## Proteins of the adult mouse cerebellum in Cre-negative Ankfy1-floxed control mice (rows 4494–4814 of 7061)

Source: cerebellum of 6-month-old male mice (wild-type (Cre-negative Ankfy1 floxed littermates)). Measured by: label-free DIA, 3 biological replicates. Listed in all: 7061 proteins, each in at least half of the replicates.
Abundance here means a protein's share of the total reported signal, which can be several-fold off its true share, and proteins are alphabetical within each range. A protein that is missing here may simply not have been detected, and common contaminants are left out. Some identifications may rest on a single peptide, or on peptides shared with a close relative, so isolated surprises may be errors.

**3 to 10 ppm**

| gene | description |
| --- | --- |
| Abca1 | Phospholipid-transporting ATPase ABCA1 |
| Abcc9 | ATP-binding cassette sub-family C member 9 |
| Abhd17a | Alpha/beta hydrolase domain-containing protein 17A |
| Adar | Double-stranded RNA-specific adenosine deaminase |
| Adhfe1 | Hydroxyacid-oxoacid transhydrogenase, mitochondrial |
| Adnp | Activity-dependent neuroprotector homeobox protein |
| Afap1 | Actin filament-associated protein 1 |
| Afg3l1 | Mitochondrial inner membrane m-AAA protease component AFG3L1 |
| Agt | Angiotensinogen |
| Akap1 | A-kinase anchor protein 1, mitochondrial |
| Aldh1a2 | Retinal dehydrogenase 2 |
| Alg1 | Chitobiosyldiphosphodolichol beta-mannosyltransferase |
| Alkbh7 | Alpha-ketoglutarate-dependent dioxygenase alkB homolog 7, mitochondrial |
| Anapc1 | Anaphase-promoting complex subunit 1 |
| Aplp2 | Amyloid beta precursor like protein 2 |
| Arhgap12 | Rho GTPase-activating protein 12 |
| Arhgap23 | Rho GTPase-activating protein 23 |
| Arhgef6 | Rho guanine nucleotide exchange factor 6 |
| Asic1 | Acid-sensing ion channel 1 |
| Atg14 | Beclin 1-associated autophagy-related key regulator |
| Atg9a | Autophagy-related protein 9A |
| Atl3 | Atlastin-3 |
| Atp11c | Phospholipid-transporting ATPase 11C |
| Atpaf2 | ATP synthase mitochondrial F1 complex assembly factor 2 |
| Aup1 | Lipid droplet-regulating VLDL assembly factor AUP1 |
| Bag1 | BAG family molecular chaperone regulator 1 |
| Bbox1 | Gamma-butyrobetaine dioxygenase |
| Bdh2 | Dehydrogenase/reductase SDR family member 6 |
| Begain | Brain-enriched guanylate kinase-associated protein |
| Bod1l | Biorientation of chromosomes in cell division protein 1-like 1 |
| Brd2 | Bromodomain-containing protein 2 |
| Bud31 | Protein BUD31 homolog |
| C1qa | Complement C1q subcomponent subunit A |
| C1qtnf5 | Complement C1q tumor necrosis factor-related protein 5 |
| C2cd2 | C2 domain-containing protein 2 |
| Cacna1e | Voltage-dependent R-type calcium channel subunit alpha-1E |
| Cacna2d3 | Voltage-dependent calcium channel subunit alpha-2/delta-3 |
| Camta1 | Calmodulin-binding transcription activator 1 |
| Cavin2 | Caveolae-associated protein 2 |
| Ccdc47 | PAT complex subunit CCDC47 |
| Ccdc90b | Coiled-coil domain-containing protein 90B, mitochondrial |
| Ccnt1 | Cyclin-T1 |
| Cdc73 | Parafibromin |
| Cdh13 | Cadherin-13 |
| Cdkal1 | Threonylcarbamoyladenosine tRNA methylthiotransferase |
| Cdkn2aip | CDKN2A-interacting protein |
| Chm | Rab proteins geranylgeranyltransferase component A 1 |
| Chuk | Inhibitor of nuclear factor kappa-B kinase subunit alpha |
| Ciao1 | Probable cytosolic iron-sulfur protein assembly protein CIAO1 |
| Ckm | Creatine kinase M-type |
| Cldn5 | Claudin-5 |
| Clp1 | Polyribonucleotide 5'-hydroxyl-kinase Clp1 |
| Clptm1l | Lipid scramblase CLPTM1L |
| Cnot11 | CCR4-NOT transcription complex subunit 11 |
| Cnot9 | CCR4-NOT transcription complex subunit 9 |
| Cog7 | Conserved oligomeric Golgi complex subunit 7 |
| Col15a1 | Collagen alpha-1(XV) chain |
| Coq10b | Coenzyme Q-binding protein COQ10 homolog B, mitochondrial |
| Coro6 | Coronin-6 |
| Cpne4 | Copine-4 |
| Crebbp | Histone lysine acetyltransferase CREBBP |
| Crot | Peroxisomal carnitine O-octanoyltransferase |
| Crtac1 | Cartilage acidic protein 1 |
| Csnk1g2 | Casein kinase I isoform gamma-2 |
| Cspg4 | Chondroitin sulfate proteoglycan 4 |
| Cstf3 | Cleavage stimulation factor subunit 3 |
| Ctdnep1 | CTD nuclear envelope phosphatase 1 |
| Ctdp1 | RNA polymerase II subunit A C-terminal domain phosphatase |
| Cyld | Ubiquitin carboxyl-terminal hydrolase CYLD |
| Dcun1d5 | DCN1-like protein 5 |
| Dda1 | DET1- and DDB1-associated protein 1 |
| Ddhd1 | Phospholipase DDHD1 |
| Ddx47 | Probable ATP-dependent RNA helicase DDX47 |
| Dgat1 | Diacylglycerol O-acyltransferase 1 |
| Dhx8 | ATP-dependent RNA helicase DHX8 |
| Diaph2 | Protein diaphanous homolog 2 |
| Dnajb12 | DnaJ homolog subfamily B member 12 |
| Dnajc10 | DnaJ homolog subfamily C member 10 |
| Dph7 | Diphthine methyltransferase |
| Dpp9 | Dipeptidyl peptidase 9 |
| Dusp10 | Dual specificity protein phosphatase 10 |
| Dusp3 | Dual specificity protein phosphatase 3 |
| Dzank1 | Double zinc ribbon and ankyrin repeat-containing protein 1 |
| Ednrb | Endothelin receptor type B |
| Eef1akmt1 | EEF1A lysine methyltransferase 1 |
| Elac2 | Zinc phosphodiesterase ELAC protein 2 |
| Elp5 | Elongator complex protein 5 |
| Eml6 | Echinoderm microtubule-associated protein-like 6 |
| Entpd1 | Ectonucleoside triphosphate diphosphohydrolase 1 |
| Erap1 | Endoplasmic reticulum aminopeptidase 1 |
| Erlin1 | Erlin-1 |
| Exd2 | Exonuclease 3'-5' domain-containing protein 2 |
| Exosc6 | Exosome complex component MTR3 |
| F11r | Junctional adhesion molecule A |
| Fads2 | Acyl-CoA 6-desaturase |
| Fam76a | Protein FAM76A |
| Fbxl20 | F-box/LRR-repeat protein 20 |
| Fgfr1op2 | FGFR1 oncogene partner 2 homolog |
| Fuca1 | Tissue alpha-L-fucosidase |
| Gcc2 | GRIP and coiled-coil domain-containing protein 2 |
| Gfpt1 | Glutamine--fructose-6-phosphate aminotransferase [isomerizing] 1 |
| Gigyf2 | GRB10-interacting GYF protein 2 |
| Gng7 | Guanine nucleotide-binding protein G(I)/G(S)/G(O) subunit gamma-7 |
| Gnl3l | Guanine nucleotide-binding protein-like 3-like protein |
| Golga3 | Golgin subfamily A member 3 |
| Golga5 | Golgin subfamily A member 5 |
| Gosr1 | Golgi SNAP receptor complex member 1 |
| Gpld1 | Phosphatidylinositol-glycan-specific phospholipase D |
| Gpr89 | Golgi pH regulator |
| Hacd2 | Very-long-chain (3R)-3-hydroxyacyl-CoA dehydratase 2 |
| Hdac4 | Histone deacetylase 4 |
| Hecw2 | E3 ubiquitin-protein ligase HECW2 |
| Hexim1 | Protein HEXIM1 |
| Hgh1 | Protein HGH1 homolog |
| Iap | IgE-binding protein |
| Ifitm3 | Interferon-induced transmembrane protein 3 |
| Inppl1 | Phosphatidylinositol 3,4,5-trisphosphate 5-phosphatase 2 |
| Ints11 | Integrator complex subunit 11 |
| Ip6k1 | Inositol hexakisphosphate kinase 1 |
| Ipo11 | Importin-11 |
| Iqsec3 | IQ motif and SEC7 domain-containing protein 3 |
| Isoc2b | Isochorismatase domain-containing protein 2B |
| Isy1 | Pre-mRNA-splicing factor ISY1 homolog |
| Itfg1 | T-cell immunomodulatory protein |
| Kat8 | Histone acetyltransferase KAT8 |
| Kcnj16 | Inward rectifier potassium channel 16 |
| Kdm6a | Lysine-specific demethylase 6A |
| Kif13a | Kinesin-like protein KIF13A |
| Kpna4 | Importin subunit alpha-3 |
| Ksr1 | Kinase suppressor of Ras 1 |
| Ksr2 | Kinase suppressor of Ras 2 |
| L3hypdh | Trans-L-3-hydroxyproline dehydratase |
| Lage3 | EKC/KEOPS complex subunit Lage3 |
| Lamp5 | Lysosome-associated membrane glycoprotein 5 |
| Lamtor5 | Ragulator complex protein LAMTOR5 |
| Lancl3 | LanC-like protein 3 |
| Lrrc8c | Volume-regulated anion channel subunit LRRC8C |
| Lrrn1 | Leucine-rich repeat neuronal protein 1 |
| Lsm14a | Protein LSM14 homolog A |
| Lsm2 | U6 snRNA-associated Sm-like protein LSm2 |
| Ltn1 | E3 ubiquitin-protein ligase listerin |
| Lurap1 | Leucine rich adaptor protein 1 |
| Map3k5 | Mitogen-activated protein kinase kinase kinase 5 |
| Med13 | Mediator of RNA polymerase II transcription subunit 13 |
| Megf10 | Multiple epidermal growth factor-like domains protein 10 |
| Men1 | Menin |
| Mepce | 7SK snRNA methylphosphate capping enzyme |
| Metap1 | Methionine aminopeptidase 1 |
| Mfge8 | Lactadherin |
| Micos13 | MICOS complex subunit MIC13 |
| Minpp1 | Multiple inositol polyphosphate phosphatase 1 |
| Mios | GATOR2 complex protein MIOS |
| Mpdz | Multiple PDZ domain protein |
| Mrpl20 | Large ribosomal subunit protein bL20m |
| Mrpl4 | Large ribosomal subunit protein uL4m |
| Mrpl54 | Large ribosomal subunit protein mL54 |
| Mrpl55 | Large ribosomal subunit protein mL55 |
| Mrpl58 | Large ribosomal subunit protein mL62 |
| Msl1 | Male-specific lethal 1 homolog |
| Mthfsd | Methenyltetrahydrofolate synthase domain-containing protein |
| Mvk | Mevalonate kinase |
| Mylk | Myosin light chain kinase, smooth muscle |
| Nacad | NAC-alpha domain-containing protein 1 |
| Nasp | Nuclear autoantigenic sperm protein |
| Ncoa7 | Nuclear receptor coactivator 7 |
| Ncor2 | Nuclear receptor corepressor 2 |
| Nek9 | Serine/threonine-protein kinase Nek9 |
| Nelfa | Negative elongation factor A |
| Nelfb | Negative elongation factor B |
| Neurod2 | Neurogenic differentiation factor 2 |
| Nfyc | Nuclear transcription factor Y subunit gamma |
| Nkiras2 | NF-kappa-B inhibitor-interacting Ras-like protein 2 |
| Nmnat1 | Nicotinamide/nicotinic acid mononucleotide adenylyltransferase 1 |
| Nos1ap | Carboxyl-terminal PDZ ligand of neuronal nitric oxide synthase protein |
| Nosip | Nitric oxide synthase-interacting protein |
| Nrbf2 | Nuclear receptor-binding factor 2 |
| Nufip2 | FMR1-interacting protein NUFIP2 |
| Nup50 | Nuclear pore complex protein Nup50 |
| Nxn | Nucleoredoxin |
| Oard1 | ADP-ribose glycohydrolase OARD1 |
| Ocln | Occludin |
| Odf2 | Outer dense fiber protein 2 |
| Ormdl3 | ORM1-like protein 3 |
| Osbpl9 | Oxysterol-binding protein-related protein 9 |
| Otud7b | OTU domain-containing protein 7B |
| Oxsm | 3-oxoacyl-[acyl-carrier-protein] synthase, mitochondrial |
| P4ha1 | Prolyl 4-hydroxylase subunit alpha-1 |
| Pak3 | Serine/threonine-protein kinase PAK 3 |
| Pald1 | Paladin |
| Papola | Poly(A) polymerase alpha |
| Parl | Presenilin-associated rhomboid-like protein, mitochondrial |
| Pcdhb14 | Protocadherin beta-14 |
| Pcid2 | PCI domain-containing protein 2 |
| Pcna | Proliferating cell nuclear antigen |
| Pdha2 | Pyruvate dehydrogenase E1 component subunit alpha, testis-specific form, mitochondrial |
| Pds5a | Sister chromatid cohesion protein PDS5 homolog A |
| Phactr4 | Phosphatase and actin regulator 4 |
| Pip4p2 | Type 2 phosphatidylinositol 4,5-bisphosphate 4-phosphatase |
| Pip5k1a | Phosphatidylinositol 4-phosphate 5-kinase type-1 alpha |
| Pir | Pirin |
| Plaat3 | Phospholipase A and acyltransferase 3 |
| Plekhb2 | Pleckstrin homology domain-containing family B member 2 |
| Plxdc1 | Plexin domain-containing protein 1 |
| Pnisr | Arginine/serine-rich protein PNISR |
| Pold3 | DNA polymerase delta subunit 3 |
| Polr2g | DNA-directed RNA polymerase II subunit RPB7 |
| Ppcdc | Phosphopantothenoylcysteine decarboxylase |
| Ppef2 | Serine/threonine-protein phosphatase with EF-hands 2 |
| Ppil4 | Peptidyl-prolyl cis-trans isomerase-like 4 |
| Ppp1r14c | Protein phosphatase 1 regulatory subunit 14C |
| Ppp2r2c | Serine/threonine-protein phosphatase 2A 55 kDa regulatory subunit B gamma isoform |
| Ppt2 | Lysosomal thioesterase PPT2 |
| Prkab1 | 5'-AMP-activated protein kinase subunit beta-1 |
| Prmt3 | Protein arginine N-methyltransferase 3 |
| Psmb8 | Proteasome subunit beta type-8 |
| Psmg2 | Proteasome assembly chaperone 2 |
| Ptcd3 | Small ribosomal subunit protein mS39 |
| Ptgs1 | Prostaglandin G/H synthase 1 |
| Ptk7 | Inactive tyrosine-protein kinase 7 |
| Pus1 | Pseudouridylate synthase 1 homolog |
| Pyurf | Protein preY, mitochondrial |
| Pzp | Pregnancy zone protein |
| Q6PIU9 | Uncharacterized protein FLJ45252 homolog |
| Q80X32 | UPF0461 protein C5orf24 homolog |
| Q8R092 | Protein C1orf43 homolog |
| Qrich1 | Transcriptional regulator QRICH1 |
| Rab11fip2 | Rab11 family-interacting protein 2 |
| Rab3ip | Rab-3A-interacting protein |
| Raf1 | RAF proto-oncogene serine/threonine-protein kinase |
| Rbm42 | RNA-binding protein 42 |
| Rbm7 | RNA-binding protein 7 |
| Rcan1 | Calcipressin-1 |
| Rcan2 | Calcipressin-2 |
| Reep3 | Receptor expression-enhancing protein 3 |
| Reep5 | Receptor expression-enhancing protein 5 |
| Rfc5 | Replication factor C subunit 5 |
| Rgma | Repulsive guidance molecule A |
| Rictor | Rapamycin-insensitive companion of mTOR |
| Rpl22l1 | Ribosomal protein eL22-like 1 |
| Rrp1 | Ribosomal RNA processing protein 1 homolog A |
| Rrp12 | RRP12-like protein |
| Rufy1 | RUN and FYVE domain-containing protein 1 |
| Saal1 | Protein SAAL1 |
| Sap130 | Histone deacetylase complex subunit SAP130 |
| Sap30l | Histone deacetylase complex subunit SAP30L |
| Sars2 | Serine--tRNA ligase, mitochondrial |
| Sbf2 | Myotubularin-related protein 13 |
| Scaf4 | SR-related and CTD-associated factor 4 |
| Scg3 | Secretogranin-3 |
| Sdf4 | 45 kDa calcium-binding protein |
| Sdhaf2 | Succinate dehydrogenase assembly factor 2, mitochondrial |
| Sdhaf4 | Succinate dehydrogenase assembly factor 4, mitochondrial |
| Sec61a2 | Protein transport protein Sec61 subunit alpha isoform 2 |
| Selenoh | Selenoprotein H |
| Selenos | Selenoprotein S |
| Sema4d | Semaphorin-4D |
| Serpinb1b | Leukocyte elastase inhibitor B |
| Sfswap | Splicing factor, suppressor of white-apricot homolog |
| Shd | SH2 domain-containing adapter protein D |
| Shisa4 | Protein shisa-4 |
| Sigmar1 | Sigma non-opioid intracellular receptor 1 |
| Sipa1l1 | Signal-induced proliferation-associated 1-like protein 1 |
| Slc25a21 | Mitochondrial 2-oxodicarboxylate carrier |
| Slc25a33 | Solute carrier family 25 member 33 |
| Slc33a1 | Acetyl-coenzyme A transporter 1 |
| Slco3a1 | Solute carrier organic anion transporter family member 3A1 |
| Smc5 | Structural maintenance of chromosomes protein 5 |
| Smg1 | Serine/threonine-protein kinase SMG1 |
| Smpd2 | Sphingomyelin phosphodiesterase 2 |
| Smpd3 | Sphingomyelin phosphodiesterase 3 |
| Sms | Spermine synthase |
| Smyd5 | Protein-lysine N-trimethyltransferase SMYD5 |
| Sorcs2 | VPS10 domain-containing receptor SorCS2 |
| Spen | Msx2-interacting protein |
| Srpk1 | SRSF protein kinase 1 |
| Ssu72 | RNA polymerase II subunit A C-terminal domain phosphatase SSU72 |
| Stam2 | Signal transducing adapter molecule 2 |
| Stat3 | Signal transducer and activator of transcription 3 |
| Stk3 | Serine/threonine-protein kinase 3 |
| Svil | Supervillin |
| Sybu | Syntabulin |
| Tbc1d23 | TBC1 domain family member 23 |
| Tcf25 | Ribosome quality control complex subunit TCF25 |
| Tgoln1 | Trans-Golgi network integral membrane protein 1 |
| Tle3 | Transducin-like enhancer protein 3 |
| Tmbim1 | Protein lifeguard 3 |
| Tmem145 | Transmembrane protein 145 |
| Tmem223 | Transmembrane protein 223 |
| Tmem63b | Mechanosensitive cation channel TMEM63B |
| Tmem70 | Transmembrane protein 70, mitochondrial |
| Tor1aip1 | Torsin-1A-interacting protein 1 |
| Tpbg | Trophoblast glycoprotein |
| Tpgs1 | Tubulin polyglutamylase complex subunit 1 |
| Trhde | Thyrotropin-releasing hormone-degrading ectoenzyme |
| Trmt9b | Probable tRNA methyltransferase 9B |
| Trpv2 | Transient receptor potential cation channel subfamily V member 2 |
| Ttc3 | E3 ubiquitin-protein ligase TTC3 |
| Ttl | Tubulin--tyrosine ligase |
| Uap1 | UDP-N-acetylhexosamine pyrophosphorylase |
| Ubap2 | Ubiquitin-associated protein 2 |
| Ubl7 | Ubiquitin-like protein 7 |
| Ubr2 | E3 ubiquitin-protein ligase UBR2 |
| Ubr3 | E3 ubiquitin-protein ligase UBR3 |
| Upf2 | Regulator of nonsense transcripts 2 |
| Usp46 | Ubiquitin carboxyl-terminal hydrolase 46 |
| Vma12 | Vacuolar ATPase assembly protein VMA12 |
| Vps4b | Vacuolar protein sorting-associated protein 4B |
| Vps8 | Vacuolar protein sorting-associated protein 8 homolog |
| Wdr5 | WD repeat-containing protein 5 |
| Wdr70 | WD repeat-containing protein 70 |
| Wdsub1 | WD repeat, SAM and U-box domain-containing protein 1 |
| Wiz | Protein Wiz |
| Xab2 | Pre-mRNA-splicing factor SYF1 |
| Zc3h14 | Zinc finger CCCH domain-containing protein 14 |
| Zc3hav1 | Zinc finger CCCH-type antiviral protein 1 |
| Zc3hc1 | Zinc finger C3HC-type protein 1 |
| Zer1 | Protein zer-1 homolog |
| Znf385a | Zinc finger protein 385A |
| Znf687 | Zinc finger protein 687 |
| Znfx1 | NFX1-type zinc finger-containing protein 1 |
| Zyg11b | Protein zyg-11 homolog B |